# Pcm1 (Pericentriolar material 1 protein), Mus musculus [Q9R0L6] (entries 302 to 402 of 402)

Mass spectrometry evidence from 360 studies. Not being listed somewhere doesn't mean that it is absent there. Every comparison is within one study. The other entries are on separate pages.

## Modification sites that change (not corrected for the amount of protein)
- S1766 phosphorylation (Q9R0L6): TNF vs untreated, both insulin-stimulated [mouse 3T3-L1 adipocytes differentiated in culture]: 1.5x higher (n=4)
- S1766 phosphorylation (Q9R0L6): HBSS starvation (1 h) vs fed DMEM, in ULK1-re-expressing cells [ULK1/ULK2 double knockout mouse embryonic fibroblasts]: 1.6x higher (n=5)
- S1766 phosphorylation (Q9R0L6): 32 °C vs 37 °C, both in 350 mOsm/l medium [quiescent primary lung fibroblasts from mice, grown to confluence in culture]: 1.3x higher (n=2)
- S1769 phosphorylation (Q9R0L6): chronic insulin vs untreated, both insulin-stimulated [mouse 3T3-L1 adipocytes differentiated in culture]: 2x higher (n=4)
- S1769 phosphorylation (Q9R0L6): TNF vs untreated, both insulin-stimulated [mouse 3T3-L1 adipocytes differentiated in culture]: 1.5x higher (n=4)
- S1769 phosphorylation (Q9R0L6): 32 °C vs 37 °C, both in 350 mOsm/l medium [quiescent primary lung fibroblasts from mice, grown to confluence in culture]: 1.8x higher (n=2)
- S1777 phosphorylation (Q9R0L6): Ybx1 shRNA knockdown vs non-targeting shRNA [mouse Ba/F3 pro-B cells expressing JAK2 V617F]: 2.5x higher (n=4)
- S1777 phosphorylation (Q9R0L6): HBSS starvation (1 h) vs fed DMEM, in ULK1-re-expressing cells [ULK1/ULK2 double knockout mouse embryonic fibroblasts]: 1.7x higher (n=5)
- S1855 phosphorylation (Q9R0L6): chronic insulin vs untreated, both insulin-stimulated [mouse 3T3-L1 adipocytes differentiated in culture]: 2.3x higher (n=4)
- S1855 phosphorylation (Q9R0L6): dexamethasone vs untreated, both insulin-stimulated [mouse 3T3-L1 adipocytes differentiated in culture]: 1.5x higher (n=4)
- S1855 phosphorylation (Q9R0L6): TNF vs untreated, both insulin-stimulated [mouse 3T3-L1 adipocytes differentiated in culture]: 1.6x higher (n=4)
- S1855 phosphorylation (Q9R0L6): dexamethasone vs untreated, both unstimulated [mouse 3T3-L1 adipocytes differentiated in culture]: 1.6x higher (n=4)
- S1855 phosphorylation (Q9R0L6): quizartinib (24 h) vs untreated [mouse Ba/F3 cells expressing FLT3-ITD with the insertion in the juxtamembrane domain]: 1.9x lower (n=4)
- S1868 phosphorylation (Q9R0L6): quizartinib (24 h) vs untreated [mouse Ba/F3 cells expressing FLT3-ITD with the insertion in the juxtamembrane domain]: 3x lower (n=4)
- S190 phosphorylation (Q9R0L6): chronic insulin vs untreated, both insulin-stimulated [mouse 3T3-L1 adipocytes differentiated in culture]: 1.7x higher (n=4)
- S1959 phosphorylation (Q9R0L6): chronic insulin vs untreated, both insulin-stimulated [mouse 3T3-L1 adipocytes differentiated in culture]: 2.1x higher (n=4)
- S1959 phosphorylation (Q9R0L6): dexamethasone vs untreated, both insulin-stimulated [mouse 3T3-L1 adipocytes differentiated in culture]: 1.5x higher (n=4)
- S1959 phosphorylation (Q9R0L6): 30 min of epiblast-like cell induction vs untreated [mouse embryonic stem cells (E14TG2a) differentiated towards epiblast-like cells]: 2.4x higher (n=4)
- S2024 phosphorylation (Q9R0L6): TNF vs untreated, both insulin-stimulated [mouse 3T3-L1 adipocytes differentiated in culture]: 2x higher (n=4)
- S2024 phosphorylation (Q9R0L6): quizartinib (24 h) vs untreated [mouse Ba/F3 cells expressing FLT3-ITD with the insertion in the juxtamembrane domain]: 1.8x lower (n=4)
- S356 phosphorylation (Q9R0L6): 4OHT induction of cRAF-ErT2 (2 h) vs non-induced, both with DMSO [Erk1-knockout, Erk2-null mouse embryonic stem cells expressing analogue-sensitive Erk2 Q103A and inducible cRAF-ErT2]: 1.8x lower (n=3)
- S378 phosphorylation (Q9R0L6): LY2090314 (100 nM, 20 min) vs DMSO [mouse 3T3-L1 adipocytes differentiated in culture]: quantified only in DMSO control (n=4)
- S378 phosphorylation (Q9R0L6): EPO vs untreated, wild-type JAK2 [mouse Ba/F3 pro-B cells expressing JAK2]: 1.8x higher (n=4)
- S378 phosphorylation (Q9R0L6): ruxolitinib and EPO vs EPO alone, wild-type JAK2 [mouse Ba/F3 pro-B cells expressing JAK2]: 6x higher (n=4)
- S378 phosphorylation (Q9R0L6): Fgfr2 lacking exon 18 overexpression vs GFP [mouse NMuMG mammary epithelial cells stably expressing the indicated construct]: 2.2x higher (n=4)
- S380 phosphorylation (Q9R0L6): insulin (100 nM, 10 min) vs no insulin, in control cells [mouse 3T3-L1 adipocytes differentiated in culture]: 3.1x higher (n=6)
- S380 phosphorylation (Q9R0L6): dexamethasone vs untreated, both insulin-stimulated [mouse 3T3-L1 adipocytes differentiated in culture]: 2.6x higher (n=4)
- S380 phosphorylation (Q9R0L6): dexamethasone vs untreated, both unstimulated [mouse 3T3-L1 adipocytes differentiated in culture]: 4.6x higher (n=4)
- S380 phosphorylation (Q9R0L6): JAK2 V617F vs wild-type JAK2, both untreated [mouse Ba/F3 pro-B cells expressing JAK2]: 4.9x higher (n=4)
- S380 phosphorylation (Q9R0L6): EPO vs untreated, wild-type JAK2 [mouse Ba/F3 pro-B cells expressing JAK2]: 6.3x higher (n=4)
- S380 phosphorylation (Q9R0L6): ruxolitinib and EPO vs EPO alone, wild-type JAK2 [mouse Ba/F3 pro-B cells expressing JAK2]: 3.7x lower (n=4)
- S380 phosphorylation (Q9R0L6): quizartinib (24 h) vs untreated [mouse Ba/F3 cells expressing FLT3-ITD with the insertion in the tyrosine kinase domain]: 4.5x lower (n=4)
- S380 phosphorylation (Q9R0L6): 30 min of epiblast-like cell induction vs untreated [mouse embryonic stem cells (E14TG2a) differentiated towards epiblast-like cells]: 7.6x higher (n=4)
- S380 phosphorylation (Q9R0L6): 4OHT induction of cRAF-ErT2 (2 h) vs non-induced, both with DMSO [Erk1-knockout, Erk2-null mouse embryonic stem cells expressing analogue-sensitive Erk2 Q103A and inducible cRAF-ErT2]: 2.3x higher (n=3)
- S384 phosphorylation (Q9R0L6): LY2090314 (100 nM, 20 min) vs DMSO [mouse 3T3-L1 adipocytes differentiated in culture]: 4.6x lower (n=4)
- S384 phosphorylation (Q9R0L6): insulin (100 nM, 10 min) vs no insulin, in control cells [mouse 3T3-L1 adipocytes differentiated in culture]: 4.5x higher (n=6)
- S384 phosphorylation (Q9R0L6): insulin (100 nM, 10 min) vs no insulin, in dexamethasone-treated cells [mouse 3T3-L1 adipocytes differentiated in culture]: 3.3x higher (n=4)
- S384 phosphorylation (Q9R0L6): insulin (100 nM, 10 min) vs no insulin, in TNF-treated cells [mouse 3T3-L1 adipocytes differentiated in culture]: 3.2x higher (n=4); this study has 3 more such comparisons
- S384 phosphorylation (Q9R0L6): JAK2 V617F vs wild-type JAK2, both untreated [mouse Ba/F3 pro-B cells expressing JAK2]: 4.2x higher (n=4)
- S384 phosphorylation (Q9R0L6): EPO vs untreated, wild-type JAK2 [mouse Ba/F3 pro-B cells expressing JAK2]: 4.6x higher (n=4)
- S384 phosphorylation (Q9R0L6): ruxolitinib and EPO vs EPO alone, wild-type JAK2 [mouse Ba/F3 pro-B cells expressing JAK2]: 3x lower (n=4)
- S384 phosphorylation (Q9R0L6): quizartinib (1.5 h) vs untreated [mouse Ba/F3 cells expressing FLT3-ITD with the insertion in the juxtamembrane domain]: 3.5x lower (n=4)
- S384 phosphorylation (Q9R0L6): quizartinib (24 h) vs untreated [mouse Ba/F3 cells expressing FLT3-ITD with the insertion in the juxtamembrane domain]: 4.3x lower (n=4)
- S384 phosphorylation (Q9R0L6): 5 min of epiblast-like cell induction vs untreated [mouse embryonic stem cells (E14TG2a) differentiated towards epiblast-like cells]: 5.5x higher (n=4)
- S384 phosphorylation (Q9R0L6): 30 min of epiblast-like cell induction vs untreated [mouse embryonic stem cells (E14TG2a) differentiated towards epiblast-like cells]: 5.6x higher (n=4)
- S384 phosphorylation (Q9R0L6): day 3 vs day 1 after plating, Erk1 R84H [mouse NIH3T3 cell clones stably expressing human Erk1]: 2.4x lower (n=3)
- S384 phosphorylation (Q9R0L6): Fgfr2 lacking exon 18 overexpression vs GFP [mouse NMuMG mammary epithelial cells stably expressing the indicated construct]: 2.1x higher (n=4)
- S386 phosphorylation (Q9R0L6): 4OHT induction of cRAF-ErT2 (2 h) vs non-induced, both with DMSO [Erk1-knockout, Erk2-null mouse embryonic stem cells expressing analogue-sensitive Erk2 Q103A and inducible cRAF-ErT2]: 2.6x higher (n=3)
- S386 phosphorylation (Q9R0L6): 1-NM-PP1 vs DMSO pretreatment, both with 4OHT induction [Erk1-knockout, Erk2-null mouse embryonic stem cells expressing analogue-sensitive Erk2 Q103A and inducible cRAF-ErT2]: 1.7x lower (n=3)
- S423 phosphorylation (UID44350): 1 Gy X-rays vs unirradiated, 4 h after irradiation, in Xrcc5 (Ku80) knockout cells [Xrcc5 (Ku80) knockout mouse IB10 embryonic stem cells]: 2x higher (n=4)
- S428 phosphorylation (Q9R0L6): 72 h of epiblast-like cell induction vs untreated [mouse embryonic stem cells (E14TG2a) differentiated towards epiblast-like cells]: 6.7x lower (n=4)
- S435 phosphorylation (Q9R0L6): BCNU and auranofin (2 h) vs untreated, both without insulin [3T3-L1 adipocytes differentiated in culture from fibroblasts]: 1.9x higher (n=4)
- S435 phosphorylation (Q9R0L6): 30 min of epiblast-like cell induction vs untreated [mouse embryonic stem cells (E14TG2a) differentiated towards epiblast-like cells]: 7.1x lower (n=4)
- S538 phosphorylation (Q9R0L6): chronic insulin vs untreated, both insulin-stimulated [mouse 3T3-L1 adipocytes differentiated in culture]: 5.6x higher (n=4)
- S542 phosphorylation (Q9R0L6): BVD-523 vs no inhibitor, Erk1 R84S, day 3 [mouse NIH3T3 cell clones stably expressing human Erk1]: 3.8x higher (n=3)
- S644 phosphorylation (Q9R0L6): chronic insulin vs untreated, both insulin-stimulated [mouse 3T3-L1 adipocytes differentiated in culture]: 2x higher (n=4)
- S644 phosphorylation (Q9R0L6): dexamethasone vs untreated, both insulin-stimulated [mouse 3T3-L1 adipocytes differentiated in culture]: 1.7x lower (n=4)
- S644 phosphorylation (Q9R0L6): TNF vs untreated, both insulin-stimulated [mouse 3T3-L1 adipocytes differentiated in culture]: 1.6x higher (n=4)
- S644 phosphorylation (Q9R0L6): 32 °C vs 37 °C, both in 350 mOsm/l medium [quiescent primary lung fibroblasts from mice, grown to confluence in culture]: 1.4x higher (n=2)
- S645 phosphorylation (Q9R0L6): chronic insulin vs untreated, both insulin-stimulated [mouse 3T3-L1 adipocytes differentiated in culture]: 1.6x higher (n=4)
- S645 phosphorylation (Q9R0L6): TNF vs untreated, both insulin-stimulated [mouse 3T3-L1 adipocytes differentiated in culture]: 1.6x higher (n=4)
- S645 phosphorylation (Q9R0L6): etoposide (0.5 µM, 4 h) vs untreated [mouse embryonic stem cells grown in SILAC medium]: 1.5x lower (n=2)
- S645 phosphorylation (Q9R0L6): 32 °C vs 37 °C, both in 350 mOsm/l medium [quiescent primary lung fibroblasts from mice, grown to confluence in culture]: 2x higher (n=2)
- S65 phosphorylation (Q9R0L6): chronic insulin vs untreated, both insulin-stimulated [mouse 3T3-L1 adipocytes differentiated in culture]: 2x higher (n=4)
- S65 phosphorylation (Q9R0L6): ruxolitinib and EPO vs EPO alone, wild-type JAK2 [mouse Ba/F3 pro-B cells expressing JAK2]: 1.6x higher (n=4)
- S65 phosphorylation (Q9R0L6): 32 °C vs 37 °C, both in 350 mOsm/l medium [quiescent primary lung fibroblasts from mice, grown to confluence in culture]: 1.5x higher (n=2)
- S68 phosphorylation (Q9R0L6): chronic insulin vs untreated, both insulin-stimulated [mouse 3T3-L1 adipocytes differentiated in culture]: 2.2x higher (n=4)
- S68 phosphorylation (Q9R0L6): 32 °C vs 37 °C, both in 350 mOsm/l medium [quiescent primary lung fibroblasts from mice, grown to confluence in culture]: 1.7x higher (n=2)
- S68 phosphorylation (Q9R0L6): BVD-523 vs no inhibitor, Erk1 R84S, day 3 [mouse NIH3T3 cell clones stably expressing human Erk1]: 3.6x lower (n=3)
- S69 phosphorylation (Q9R0L6): chronic insulin vs untreated, both insulin-stimulated [mouse 3T3-L1 adipocytes differentiated in culture]: 2.5x higher (n=4)
- S69 phosphorylation (Q9R0L6): dexamethasone vs untreated, both insulin-stimulated [mouse 3T3-L1 adipocytes differentiated in culture]: 2x lower (n=4)
- S69 phosphorylation (Q9R0L6): TNF vs untreated, both insulin-stimulated [mouse 3T3-L1 adipocytes differentiated in culture]: 1.7x higher (n=4)
- S69 phosphorylation (Q9R0L6): enalapril and metoprolol vs saline, in sham-operated mice [left ventricle tissue of adult mice]: 1.8x higher (n=6)
- S69 phosphorylation (Q9R0L6): day 3 vs day 1 after plating, wild-type Erk1 [mouse NIH3T3 cell clones stably expressing human Erk1]: 2.5x lower (n=3)
- S69 phosphorylation (Q9R0L6): day 3 vs day 1 after plating, Erk1 R84H [mouse NIH3T3 cell clones stably expressing human Erk1]: 2.8x lower (n=3)
- S774 phosphorylation (Q9R0L6): JAK2 V617F vs wild-type JAK2, both untreated [mouse Ba/F3 pro-B cells expressing JAK2]: 1.6x higher (n=4)
- S777 phosphorylation (Q9R0L6): JAK2 V617F vs wild-type JAK2, both untreated [mouse Ba/F3 pro-B cells expressing JAK2]: 2.1x higher (n=4)
- S777 phosphorylation (Q9R0L6): MEK inhibitor vs DMSO [mouse Ba/F3 pro-B cells expressing JAK2 V617F]: 1.9x higher (n=4)
- S780 phosphorylation (Q9R0L6): JAK2 V617F vs wild-type JAK2, both untreated [mouse Ba/F3 pro-B cells expressing JAK2]: 2.1x higher (n=4)
- S859 phosphorylation (Q9R0L6): chronic insulin vs untreated, both insulin-stimulated [mouse 3T3-L1 adipocytes differentiated in culture]: 2.4x higher (n=4)
- S859 phosphorylation (Q9R0L6): pilocarpine-induced status epilepticus vs mock treatment, both 4 h after, diazepam given to both [hippocampus of adult male C57BL/6N mice]: 1.4x higher (n=4)
- S859 phosphorylation (Q9R0L6): 32 °C vs 37 °C, both in 350 mOsm/l medium [quiescent primary lung fibroblasts from mice, grown to confluence in culture]: 1.4x higher (n=2)
- S859 phosphorylation (Q9R0L6): day 3 vs day 1 after plating, Erk1 R84H [mouse NIH3T3 cell clones stably expressing human Erk1]: 2x higher (n=3)
- S870 phosphorylation (Q9R0L6): chronic insulin vs untreated, both insulin-stimulated [mouse 3T3-L1 adipocytes differentiated in culture]: 1.7x higher (n=4)
- S870 phosphorylation (Q9R0L6): TNF vs untreated, both insulin-stimulated [mouse 3T3-L1 adipocytes differentiated in culture]: 1.5x higher (n=4)
- S870 phosphorylation (Q9R0L6): day 3 vs day 1 after plating, Erk1 R84H [mouse NIH3T3 cell clones stably expressing human Erk1]: 2.4x higher (n=3)
- S93 phosphorylation (Q9R0L6): BCNU and auranofin (2 h) vs untreated, both without insulin [3T3-L1 adipocytes differentiated in culture from fibroblasts]: 5.1x higher (n=4)
- S93 phosphorylation (Q9R0L6): BCNU and auranofin (2 h) vs untreated, both stimulated with insulin [3T3-L1 adipocytes differentiated in culture from fibroblasts]: 4.3x higher (n=4)
- S93 phosphorylation (Q9R0L6): dexamethasone vs untreated, both insulin-stimulated [mouse 3T3-L1 adipocytes differentiated in culture]: 3.7x lower (n=4)
- S93 phosphorylation (Q9R0L6): ruxolitinib and EPO vs EPO alone, wild-type JAK2 [mouse Ba/F3 pro-B cells expressing JAK2]: 1.9x lower (n=4)
- S93 phosphorylation (Q9R0L6): HBSS starvation (1 h) vs fed DMEM, in ULK1-re-expressing cells [ULK1/ULK2 double knockout mouse embryonic fibroblasts]: 1.8x lower (n=5)
- S93 phosphorylation (Q9R0L6): etoposide (0.5 µM, 4 h) vs untreated [mouse embryonic stem cells grown in SILAC medium]: 3x higher (n=2)
- S93 phosphorylation (Q9R0L6): pilocarpine-induced status epilepticus vs mock treatment, both 24 h after, diazepam given to both [hippocampus of adult male C57BL/6N mice]: 1.3x higher (n=4)
- S957 phosphorylation (Q9R0L6): chronic insulin vs untreated, both insulin-stimulated [mouse 3T3-L1 adipocytes differentiated in culture]: 1.7x higher (n=4)
- S957 phosphorylation (Q9R0L6): dexamethasone vs untreated, both insulin-stimulated [mouse 3T3-L1 adipocytes differentiated in culture]: 1.8x higher (n=4)
- S957 phosphorylation (Q9R0L6): 32 °C vs 37 °C, both in 350 mOsm/l medium [quiescent primary lung fibroblasts from mice, grown to confluence in culture]: 1.4x higher (n=2)
- T1847 phosphorylation (Q9R0L6): chronic insulin vs untreated, both insulin-stimulated [mouse 3T3-L1 adipocytes differentiated in culture]: 1.6x higher (n=4)
- T1847 phosphorylation (Q9R0L6): TNF vs untreated, both insulin-stimulated [mouse 3T3-L1 adipocytes differentiated in culture]: 1.9x higher (n=4)
- T1847 phosphorylation (Q9R0L6): JAK2 V617F vs wild-type JAK2, both untreated [mouse Ba/F3 pro-B cells expressing JAK2]: 2x higher (n=4)
- T1847 phosphorylation (Q9R0L6): quizartinib (24 h) vs untreated [mouse Ba/F3 cells expressing FLT3-ITD with the insertion in the juxtamembrane domain]: 2.3x lower (n=4)
- T1847 phosphorylation (Q9R0L6): HBSS starvation (1 h) vs fed DMEM, in ULK1-re-expressing cells [ULK1/ULK2 double knockout mouse embryonic fibroblasts]: 1.8x higher (n=5)